Title: Mus musculus Snx32 (Sorting nexin-32)

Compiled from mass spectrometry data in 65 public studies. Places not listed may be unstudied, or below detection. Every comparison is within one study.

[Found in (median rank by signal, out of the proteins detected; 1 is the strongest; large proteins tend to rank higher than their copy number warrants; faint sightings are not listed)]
- mast cells | no. 1700 of 6600 (1 study)
- astrocytes | no. 1700 of 5500 (1 study)
- thalamus | no. 3100 of 8800 (1 study)
- retina | no. 2700 of 6700 (4 studies, 2200 to 3500)
- cortical neurons | no. 3500 of 8600 (1 study)
- femur | no. 3000 of 6200 (1 study)
- cultured hippocampal neurons | no. 2800 of 4400 (1 study)
- striatum | no. 3700 of 7800 (3 studies, 3000 to 5300)
- dentate gyrus | no. 2900 of 4700 (1 study)
- brain | no. 3600 of 6700 (16 studies, middle half 3300 to 3900)
- hypothalamus | no. 3500 of 6200 (6 studies, 1500 to 4100)
- hippocampus | no. 3500 of 6000 (15 studies, middle half 3200 to 4100)
- forearm bone | no. 3800 of 6400 (1 study)
- midbrain | no. 3400 of 5100 (1 study)
- prefrontal cortex | no. 3800 of 6200 (3 studies, 2700 to 3900)
- hippocampal neurons | no. 4200 of 7300 (2 studies, 4000 to 4300)
- cerebellum | no. 3900 of 6300 (2 studies, 3700 to 4100)
- cerebral cortex | no. 4300 of 6800 (7 studies, 3200 to 4600)
- primary neurons | no. 5100 of 9200 (1 study)
- pelvis | no. 4200 of 6100 (1 study)
- bone marrow-derived macrophages | no. 5500 of 7800 (1 study)

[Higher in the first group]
- hippocampus of adult mice | type 2 diabetes (DMSO vehicle) vs healthy control | 2.3-fold (n=4)

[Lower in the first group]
- cultured primary mouse mast cells | IgE and IL-4 vs untreated | 1.5-fold (n=4)
- cultured primary mouse mast cells | IgE and IL-33 vs untreated | 1.9-fold (n=4)
- cultured primary mouse mast cells | IL-4 and IL-33 vs untreated | 1.9-fold (n=4)
- cultured primary mouse mast cells | IgE, IL-4 and IL-33 vs untreated | 2.2-fold (n=4)

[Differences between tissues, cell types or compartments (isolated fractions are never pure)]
- Mus musculus | cerebellum vs frontal cortex | 1.7-fold lower (n=8)